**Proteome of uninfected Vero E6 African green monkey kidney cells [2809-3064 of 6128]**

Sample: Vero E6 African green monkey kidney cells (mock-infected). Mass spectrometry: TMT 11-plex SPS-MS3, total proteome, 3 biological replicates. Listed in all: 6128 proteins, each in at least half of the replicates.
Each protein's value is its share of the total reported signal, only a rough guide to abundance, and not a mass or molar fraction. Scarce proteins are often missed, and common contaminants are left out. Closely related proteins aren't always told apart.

| symbol | accession | protein name | share (ppm) |
| --- | --- | --- | --- |
| ZFYVE21 | A0A0D9RBX2 | Zinc finger FYVE-type containing 21 | 130 |
| UHRF1 | A0A0D9RDG4 | Ubiquitin like with PHD and ring finger domains 1 | 130 |
| ERMP1 | A0A0D9R974 | Endoplasmic reticulum metallopeptidase 1 | 130 |
| A0A0D9RXI5 | A0A0D9RXI5 | Midasin | 130 |
| ERGIC1 | A0A0D9RB27 | Endoplasmic reticulum-golgi intermediate compartment 1 | 130 |
| TRMT5 | A0A0D9RNV8 | tRNA (guanine(37)-N1)-methyltransferase | 130 |
| GRIPAP1 | A0A0D9RKR4 | GRIP1 associated protein 1 | 130 |
| IQGAP3 | A0A0D9S4V1 | IQ motif containing GTPase activating protein 3 | 130 |
| RABEP1 | A0A0D9RK70 | Rabaptin, RAB GTPase binding effector protein 1 | 130 |
| GATB | A0A0D9S1J3 | Glutamyl-tRNA(Gln) amidotransferase subunit B, mitochondrial | 130 |
| NUDT16L1 | A0A0D9R9I3 | Nudix hydrolase 16 like 1 | 130 |
| RB1 | A0A0D9RYS3 | RB transcriptional corepressor 1 | 130 |
| ARHGAP6 | A0A0D9RRS4 | Rho GTPase activating protein 6 | 130 |
| PRMT7 | A0A0D9QVQ0 | Protein arginine N-methyltransferase | 130 |
| FBL | A0A0D9QUW2 | Fibrillarin | 130 |
| TM9SF4 | A0A0D9RJP5 | Transmembrane 9 superfamily member | 130 |
| HMGN3 | A0A0D9RXX1 | High mobility group nucleosomal binding domain 3 | 130 |
| SP3 | A0A0D9RQA6 | Sp3 transcription factor | 130 |
| VKORC1 | A0A0D9R0A8 | Vitamin K epoxide reductase complex subunit 1 | 130 |
| UBR7 | A0A0D9RFM9 | UBR-type domain-containing protein | 130 |
| ZBED1 | A0A0D9SDT7 | Zinc finger BED-type containing 1 | 130 |
| JAM3 | A0A0D9S4W5 | Junctional adhesion molecule 3 | 130 |
| TCERG1 | A0A0D9RIJ9 | Transcription elongation regulator 1 | 130 |
| PRPF6 | A0A0D9RVW9 | Pre-mRNA processing factor 6 | 130 |
| DTX3L | A0A0D9R4Y2 | Deltex E3 ubiquitin ligase 3L | 130 |
| CBLB | A0A0D9R1V2 | Cbl proto-oncogene B | 130 |
| JADE3 | A0A0D9RMT2 | Jade family PHD finger 3 | 130 |
| GTPBP1 | A0A0D9R2E5 | GTP binding protein 1 | 130 |
| NBN | A0A0D9RKD3 | Nibrin | 130 |
| TAMM41 | A0A0D9RBW8 | Phosphatidate cytidylyltransferase, mitochondrial | 130 |
| PRKACA | A0A0D9R215 | Protein kinase cAMP-activated catalytic subunit alpha | 130 |
| GBF1 | A0A0D9QZH2 | Golgi brefeldin A resistant guanine nucleotide exchange factor 1 | 130 |
| A0A0D9QXD6 | A0A0D9QXD6 | RAB, member of RAS oncogene family like 2B | 130 |
| TBC1D15 | A0A0D9QVP6 | TBC1 domain family member 15 | 130 |
| PUF60 | A0A0D9R949 | Poly(U) binding splicing factor 60 | 130 |
| PARD6B | A0A0D9RRP5 | Par-6 family cell polarity regulator beta | 130 |
| BET1 | A0A0D9RJZ4 | Bet1 golgi vesicular membrane trafficking protein | 130 |
| MBNL1 | A0A0D9RHP8 | Muscleblind like splicing regulator 1 | 130 |
| NSMCE2 | A0A0D9RCN7 | NSE2 (MMS21) homolog, SMC5-SMC6 complex SUMO ligase | 130 |
| PSMG1 | A0A0D9R7W8 | Proteasome assembly chaperone 1 | 130 |
| STXBP2 | A0A0D9R7K6 | Syntaxin binding protein 2 | 130 |
| A0A0D9RYP5 | A0A0D9RYP5 | CCZ1/INTU/HSP4 first Longin domain-containing protein | 130 |
| STRBP | A0A0D9RLX5 | Spermatid perinuclear RNA binding protein | 130 |
| CCDC90B | A0A0D9QUM6 | Coiled-coil domain containing 90B | 130 |
| NUMB | A0A0D9RJW3 | NUMB endocytic adaptor protein | 130 |
| CTAGE1 | A0A0D9RYJ9 | Cutaneous T cell lymphoma-associated antigen 1 | 130 |
| GINS4 | A0A0D9RRF4 | DNA replication complex GINS protein SLD5 | 130 |
| STUB1 | A0A0D9RIQ2 | STIP1 homology and U-box containing protein 1 | 130 |
| RAB9A | A0A0D9SDU3 | RAB9A, member RAS oncogene family | 130 |
| A0A0D9SBT3 | A0A0D9SBT3 | Uncharacterized protein | 130 |
| ACAD11 | A0A0D9RDW0 | Acyl-CoA dehydrogenase family member 11 | 120 |
| PTCD1 | A0A0D9RYX8 | PPR_long domain-containing protein | 120 |
| PCBD1 | A0A0D9R7R9 | Pterin-4 alpha-carbinolamine dehydratase 1 | 120 |
| TMEM70 | A0A0D9RM33 | Transmembrane protein 70 | 120 |
| NSMCE1 | A0A0D9R299 | NSE1 homolog, SMC5-SMC6 complex component | 120 |
| CDK12 | A0A0D9S3B2 | Cyclin dependent kinase 12 | 120 |
| DDX52 | A0A0D9R1D2 | DExD-box helicase 52 | 120 |
| HNRNPLL | A0A0D9RIL5 | Heterogeneous nuclear ribonucleoprotein L like | 120 |
| MALT1 | A0A0D9RZY9 | MALT1 paracaspase | 120 |
| POLE3 | A0A0D9RJ77 | DNA polymerase epsilon 3, accessory subunit | 120 |
| SLC1A4 | A0A0D9RQG3 | Solute carrier family 1 member 4 | 120 |
| TMX4 | A0A0D9RM53 | Thioredoxin related transmembrane protein 4 | 120 |
| ISYNA1 | A0A0D9QZ71 | Inositol-3-phosphate synthase 1 | 120 |
| ARCN1 | A0A0D9S3N4 | Coatomer subunit delta | 120 |
| NKRF | A0A0D9S0H2 | NFKB repressing factor | 120 |
| GLB1 | A0A0D9RAW8 | Beta-galactosidase | 120 |
| BRD3 | A0A0D9RSS2 | Bromodomain containing 3 | 120 |
| ADAM17 | A0A0D9R472 | ADAM metallopeptidase domain 17 | 120 |
| RCC1 | A0A0D9S810 | Regulator of chromosome condensation 1 | 120 |
| A0A0D9QXT3 | A0A0D9QXT3 | Fibronectin type-III domain-containing protein | 120 |
| PTTG1IP | A0A0D9R582 | PTTG1 interacting protein | 120 |
| MICOS13 | A0A0D9RC33 | MICOS complex subunit MIC13 | 120 |
| POMP | A0A0D9RZE7 | Proteasome maturation protein | 120 |
| PTGES | A0A0D9RQ58 | Prostaglandin E synthase | 120 |
| ABI2 | A0A0D9RD69 | Abl interactor 2 | 120 |
| ACBD5 | A0A0D9RH91 | Acyl-CoA binding domain containing 5 | 120 |
| TPX2 | A0A0D9RJZ6 | TPX2 microtubule nucleation factor | 120 |
| PLEKHA5 | A0A0D9R6X0 | Pleckstrin homology domain containing A5 | 120 |
| NXN | A0A0D9RP05 | Nucleoredoxin | 120 |
| MYO1D | A0A0D9R221 | Myosin ID | 120 |
| DR1 | A0A0D9S6Q9 | Down-regulator of transcription 1 | 120 |
| BCL2L1 | A0A0D9RJZ8 | BCL2 like 1 | 120 |
| NDUFA9 | A0A0D9RF27 | NADH:ubiquinone oxidoreductase subunit A9 | 120 |
| QRICH1 | A0A0D9RRR8 | Glutamine rich 1 | 120 |
| REEP4 | A0A0D9RVH8 | Receptor expression-enhancing protein | 120 |
| NQO2 | A0A0D9R4E9 | N-ribosyldihydronicotinamide:quinone reductase 2 | 120 |
| A0A0D9S7E4 | A0A0D9S7E4 | UCR_hinge domain-containing protein | 120 |
| ANKRD28 | A0A0D9RCK6 | Ankyrin repeat domain 28 | 120 |
| CEBPZ | A0A0D9RIE2 | CCAAT enhancer binding protein zeta | 120 |
| PPIG | A0A0D9RRS0 | Peptidylprolyl isomerase G | 120 |
| PDZD8 | A0A0D9QXN1 | PDZ domain containing 8 | 120 |
| HSD17B11 | A0A0D9QWD2 | Hydroxysteroid 17-beta dehydrogenase 11 | 120 |
| SERPINB8 | A0A0D9S038 | Serpin family B member 8 | 120 |
| ZNF598 | A0A0D9RFC1 | Zinc finger protein 598 | 120 |
| MRPL51 | A0A0D9RDU7 | Mitochondrial ribosomal protein L51 | 120 |
| NOLC1 | A0A0D9QZI5 | Nucleolar and coiled-body phosphoprotein 1 | 120 |
| MRPS31 | A0A0D9RZ23 | Mitochondrial ribosomal protein S31 | 120 |
| CCDC134 | A0A0D9R0B2 | Coiled-coil domain containing 134 | 120 |
| ARHGAP10 | A0A0D9S1E0 | Rho GTPase activating protein 10 | 120 |
| BLOC1S2 | A0A0D9R009 | Biogenesis of lysosomal organelles complex 1 subunit 2 | 120 |
| ZC3HC1 | A0A0D9RBY4 | Zinc finger C3HC-type containing 1 | 120 |
| ARL8A | A0A0D9RNP1 | ADP ribosylation factor like GTPase 8A | 120 |
| GPATCH1 | A0A0D9QXF1 | G-patch domain containing 1 | 120 |
| LIMCH1 | A0A0D9RWY7 | LIM and calponin homology domains 1 | 120 |
| VMP1 | A0A0D9R0P9 | Vacuole membrane protein 1 | 120 |
| WDR18 | A0A0D9RJC3 | WD repeat domain 18 | 120 |
| MPP5 | A0A0D9RLP1 | Membrane palmitoylated protein 5 | 120 |
| XRCC4 | A0A0D9RQX7 | X-ray repair cross complementing 4 | 120 |
| NEK6 | A0A0D9RM51 | NIMA related kinase 6 | 120 |
| ALDH16A1 | A0A0D9S3R2 | Aldehyde dehydrogenase family 16 member A1 | 120 |
| PGK1 | A0A0D9REC9 | Phosphoglycerate kinase | 120 |
| GTF2B | A0A0D9S6T9 | General transcription factor IIB | 120 |
| A0A0D9SA63 | A0A0D9SA63 | Large ribosomal subunit protein uL29 | 120 |
| A0A0D9QWP9 | A0A0D9QWP9 | Ribosomal_L18e/L15P domain-containing protein | 120 |
| KIAA1217 | A0A0D9RIZ4 | KIAA1217 | 120 |
| UCK2 | A0A0D9REF3 | Uridine-cytidine kinase | 120 |
| OXSM | A0A0D9RBF6 | 3-oxoacyl-[acyl-carrier-protein] synthase, mitochondrial | 120 |
| CSTF1 | A0A0D9RSB2 | Cleavage stimulation factor subunit 1 | 120 |
| HACD3 | A0A0D9RKL1 | Very-long-chain (3R)-3-hydroxyacyl-CoA dehydratase | 120 |
| RMDN1 | A0A0D9RKR1 | Regulator of microtubule dynamics 1 | 120 |
| GALNT12 | A0A0D9RF80 | Polypeptide N-acetylgalactosaminyltransferase | 120 |
| STK4 | A0A0D9RP63 | Serine/threonine kinase 4 | 120 |
| LIG1 | A0A0D9S2P9 | DNA ligase | 120 |
| ETFDH | A0A0D9S1U6 | Electron transfer flavoprotein-ubiquinone oxidoreductase | 120 |
| BLVRB | A0A0D9QUQ4 | Biliverdin reductase B | 120 |
| PPP6C | A0A0D9RME5 | Serine/threonine-protein phosphatase | 120 |
| SPARC | A0A0D9RES2 | Secreted protein acidic and cysteine rich | 120 |
| A0A0D9SB90 | A0A0D9SB90 | Ribosome assembly factor mrt4 | 120 |
| IGBP1 | A0A0D9RH36 | Immunoglobulin binding protein 1 | 120 |
| LLPH | A0A0D9QWJ6 | LLP homolog, long-term synaptic facilitation factor | 120 |
| FAM91A1 | A0A0D9RDE8 | Family with sequence similarity 91 member A1 | 120 |
| ARMC6 | A0A0D9QYV4 | Armadillo repeat containing 6 | 120 |
| SYNJ2 | A0A0D9RKR0 | Synaptojanin 2 | 120 |
| ATL2 | A0A0D9RIL0 | Atlastin GTPase 2 | 120 |
| UBE2O | A0A0D9QYD3 | Ubiquitin conjugating enzyme E2 O | 120 |
| NAGA | A0A0D9R080 | Alpha-galactosidase | 120 |
| QRSL1 | A0A0D9RQS1 | Glutamyl-tRNA(Gln) amidotransferase subunit A, mitochondrial | 120 |
| FRYL | A0A0D9RX99 | FRY like transcription coactivator | 120 |
| HM13 | A0A0D9RK15 | Histocompatibility minor 13 | 120 |
| PRKCSH | A0A0D9R358 | Protein kinase C substrate 80K-H | 120 |
| SLMAP | A0A0D9RII5 | Sarcolemma associated protein | 120 |
| A0A0D9S0F4 | A0A0D9S0F4 | RING-type domain-containing protein | 120 |
| ZNF830 | A0A0D9S9B0 | Zinc finger protein 830 | 120 |
| DNAJB4 | A0A0D9S6X6 | DnaJ heat shock protein family (Hsp40) member B4 | 120 |
| C17orf75 | A0A0D9R234 | Chromosome 17 open reading frame 75 | 120 |
| SSNA1 | A0A0D9RVE7 | SS nuclear autoantigen 1 | 120 |
| MVB12A | A0A0D9QZX0 | Multivesicular body subunit 12A | 120 |
| GNL2 | A0A0D9S7R4 | Nucleolar GTP-binding protein 2 | 120 |
| BAG5 | A0A0D9RCE5 | BCL2 associated athanogene 5 | 120 |
| EMC8 | A0A0D9S207 | ER membrane protein complex subunit 8 | 120 |
| SRRM1 | A0A0D9S874 | Serine and arginine repetitive matrix 1 | 120 |
| SRSF2 | A0A0D9QYJ1 | Serine and arginine rich splicing factor 2 | 120 |
| A0A0D9S9R6 | A0A0D9S9R6 | COX6C domain-containing protein | 120 |
| DNAJC21 | A0A0D9RX13 | DnaJ heat shock protein family (Hsp40) member C21 | 120 |
| SULF2 | A0A0D9RQZ3 | Extracellular sulfatase | 120 |
| A0A0D9RKP3 | A0A0D9RKP3 | UBIQUITIN_CONJUGAT_2 domain-containing protein | 120 |
| A0A0D9QUX4 | A0A0D9QUX4 | Protein kinase domain-containing protein | 120 |
| WIPF2 | A0A0D9S326 | WAS/WASL interacting protein family member 2 | 120 |
| NFU1 | A0A0D9RR59 | NFU1 iron-sulfur cluster scaffold | 120 |
| ZBTB8OS | A0A0D9S7W5 | Zinc finger and BTB domain containing 8 opposite strand | 120 |
| HACL1 | A0A0D9RCM7 | 2-hydroxyacyl-CoA lyase 1 | 120 |
| MASTL | A0A0D9RHA2 | Microtubule associated serine/threonine kinase like | 120 |
| TSEN34 | A0A0D9S5K0 | tRNA-splicing endonuclease subunit Sen34 | 120 |
| PGAP1 | A0A0D9RGL7 | GPI inositol-deacylase | 120 |
| CFAP298 | A0A0D9RB97 | Cilia and flagella associated protein 298 | 120 |
| ATP9B | A0A0D9S072 | Phospholipid-transporting ATPase | 120 |
| TNS3 | A0A0D9RTC1 | Tensin 3 | 120 |
| RSL24D1 | A0A0D9RGQ4 | Ribosomal L24 domain containing 1 | 120 |
| THOC7 | A0A0D9RHT3 | THO complex 7 | 120 |
| DIMT1 | A0A0D9RTZ2 | rRNA adenine N(6)-methyltransferase | 120 |
| BRCC3 | A0A0D9R2H7 | MPN domain-containing protein | 120 |
| TWSG1 | A0A0D9RY98 | Twisted gastrulation BMP signaling modulator 1 | 120 |
| HAUS3 | A0A0D9RT80 | HAUS augmin like complex subunit 3 | 120 |
| NDUFB8 | A0A0D9QZU4 | NADH dehydrogenase [ubiquinone] 1 beta subcomplex subunit 8, mitochondrial | 120 |
| DHODH | A0A0D9QW56 | Dihydroorotate dehydrogenase (quinone), mitochondrial | 120 |
| MRPS15 | A0A0D9S7S1 | Mitochondrial ribosomal protein S15 | 120 |
| BRD8 | A0A0D9RLB3 | Bromodomain containing 8 | 120 |
| DHX57 | A0A0D9RIR6 | DExH-box helicase 57 | 120 |
| MLYCD | A0A0D9S1B6 | Malonyl-CoA decarboxylase | 120 |
| ARHGAP17 | A0A0D9R2D5 | Rho GTPase activating protein 17 | 120 |
| GID8 | A0A0D9RUK2 | GID complex subunit 8 homolog | 120 |
| DENND4C | A0A0D9RAJ9 | DENN domain containing 4C | 120 |
| USP39 | A0A0D9RUJ5 | Ubiquitin specific peptidase 39 | 120 |
| ZNF326 | A0A0D9S6S9 | Zinc finger protein 326 | 120 |
| EPB41L5 | A0A0D9RVR2 | Erythrocyte membrane protein band 4.1 like 5 | 120 |
| ANKRD39 | A0A0D9RXI8 | Ankyrin repeat domain 39 | 120 |
| VPS35L | A0A0D9R5Z0 | VPS35 endosomal protein sorting factor like | 120 |
| IPO13 | A0A0D9S7I5 | Importin 13 | 120 |
| CXorf56 | A0A0D9S0H4 | Chromosome X open reading frame 56 | 120 |
| PIP4K2B | A0A0D9S3F5 | Phosphatidylinositol-5-phosphate 4-kinase type 2 beta | 120 |
| RP2 | A0A0D9RMT4 | Protein XRP2 | 120 |
| PSME4 | A0A0D9RMX8 | Proteasome activator subunit 4 | 120 |
| PUS1 | A0A0D9S5L2 | Pseudouridine synthase 1 | 120 |
| UBR2 | A0A0D9RGA4 | E3 ubiquitin-protein ligase | 120 |
| ACOX1 | A0A0D9QY25 | Acyl-coenzyme A oxidase | 120 |
| ITPR2 | A0A0D9R5R7 | Inositol 1,4,5-trisphosphate receptor type 2 | 120 |
| ARF4 | A0A0D9RIL8 | ADP ribosylation factor 4 | 120 |
| ISCA2 | A0A0D9RJB1 | Iron-sulfur cluster assembly 2 | 120 |
| PNP | A0A0D9RVS9 | Purine nucleoside phosphorylase | 120 |
| MRPL41 | A0A0D9SE84 | Mitochondrial ribosomal protein L41 | 120 |
| LYRM4 | A0A0D9R4P3 | LYR motif containing 4 | 120 |
| ARL8B | A0A0D9RES0 | ADP ribosylation factor like GTPase 8B | 120 |
| A0A0D9RWH4 | A0A0D9RWH4 | Mitotic spindle organizing protein 2B | 120 |
| USP48 | A0A0D9S8B3 | Ubiquitin specific peptidase 48 | 120 |
| FKBP7 | A0A0D9RNY6 | Peptidylprolyl isomerase | 120 |
| BCKDHA | A0A0D9S0Z0 | 2-oxoisovalerate dehydrogenase subunit alpha | 120 |
| SBF1 | A0A0D9QXV2 | SET binding factor 1 | 120 |
| PGRMC1 | A0A0D9S0H9 | Progesterone receptor membrane component 1 | 120 |
| GPNMB | A0A0D9RNB6 | Glycoprotein nmb | 120 |
| RPRD1A | A0A0D9RZ94 | Regulation of nuclear pre-mRNA domain containing 1A | 120 |
| NKIRAS2 | A0A0D9S282 | NFKB inhibitor interacting Ras like 2 | 120 |
| NELFE | A0A0D9R9C5 | Negative elongation factor complex member E | 120 |
| TPM3 | A0A0D9S5H6 | Tropomyosin 3 | 120 |
| BAIAP2L1 | A0A0D9RYU1 | BAI1 associated protein 2 like 1 | 120 |
| CCNL1 | A0A0D9RI22 | Cyclin L1 | 120 |
| CYFIP2 | A0A0D9RE47 | Cytoplasmic FMR1-interacting protein | 120 |
| UBL5 | A0A0D9R5M0 | Ubiquitin like 5 | 120 |
| FANCI | A0A0D9RX69 | FA complementation group I | 120 |
| A0A0D9RM30 | A0A0D9RM30 | ATP binding cassette subfamily D member 1 | 120 |
| MELTF | A0A0D9R8N8 | Melanotransferrin | 120 |
| A0A0D9R7Z4 | A0A0D9R7Z4 | Heterogeneous nuclear ribonucleoprotein K | 120 |
| ARHGEF5 | A0A0D9R437 | Rho guanine nucleotide exchange factor 5 | 120 |
| SAP30 | A0A0D9S253 | Sin3A associated protein 30 | 120 |
| TNIP1 | A0A0D9RFW6 | TNFAIP3 interacting protein 1 | 120 |
| SMAP1 | A0A0D9RN37 | Small ArfGAP 1 | 120 |
| MTA3 | A0A0D9RJN1 | Metastasis associated 1 family member 3 | 120 |
| NDUFS4 | A0A0D9RVP6 | NADH:ubiquinone oxidoreductase subunit S4 | 120 |
| CDC26 | A0A0D9RJ08 | Cell division cycle 26 | 120 |
| PHLDB2 | A0A0D9R2K8 | Pleckstrin homology like domain family B member 2 | 120 |
| DNPEP | A0A0D9R6T9 | Aspartyl aminopeptidase | 120 |
| TRMT1 | A0A0D9R2E8 | tRNA (guanine(26)-N(2))-dimethyltransferase | 120 |
| VPS11 | A0A0D9S3R5 | Vacuolar protein sorting-associated protein 11 homolog | 120 |
| PFDN4 | A0A0D9RS33 | Prefoldin subunit 4 | 120 |
| ASF1A | A0A0D9RU60 | Anti-silencing function 1A histone chaperone | 120 |
| MCUR1 | A0A0D9R5C9 | Mitochondrial calcium uniporter regulator 1 | 120 |
| A0A0D9QYG2 | A0A0D9QYG2 | Metallothionein | 120 |
| TERF2IP | A0A0D9QUI5 | TERF2 interacting protein | 120 |
| A0A0D9R843 | A0A0D9R843 | Tim44 domain-containing protein | 120 |
| RAB11FIP5 | A0A0D9RS61 | RAB11 family interacting protein 5 | 120 |
| ARHGAP18 | A0A0D9RVJ0 | Rho GTPase activating protein 18 | 120 |
| KIF3C | A0A0D9R8K6 | Kinesin-like protein | 120 |
| EIF2B2 | A0A0D9RID9 | Eukaryotic translation initiation factor 2B subunit beta | 120 |
| HEBP2 | A0A0D9RWR4 | Heme binding protein 2 | 120 |
| SMC6 | A0A0D9R6E8 | Structural maintenance of chromosomes 6 | 120 |
| CAPNS1 | A0A0D9QW63 | Calpain small subunit 1 | 120 |
| FIGNL1 | A0A0D9SE05 | Fidgetin like 1 | 120 |
| CLP1 | A0A0D9R107 | Polyribonucleotide 5'-hydroxyl-kinase Clp1 | 120 |
| RWDD4 | A0A0D9S2C7 | RWD domain containing 4 | 120 |
| RALA | A0A0D9RRS7 | RAS like proto-oncogene A | 110 |
| EXOC1 | A0A0D9QYC3 | Exocyst complex component 1 | 110 |
| PSPC1 | A0A0D9RZS5 | Paraspeckle component 1 | 110 |
| APEH | A0A0D9RR27 | Acylaminoacyl-peptide hydrolase | 110 |
| FAM32A | A0A0D9R0E0 | Family with sequence similarity 32 member A | 110 |
| BLMH | A0A0D9R3B0 | Bleomycin hydrolase | 110 |
| CHMP3 | A0A0D9RUX3 | Charged multivesicular body protein 3 | 110 |
| MRPL30 | A0A0D9RXB6 | Ribosomal_L30 domain-containing protein | 110 |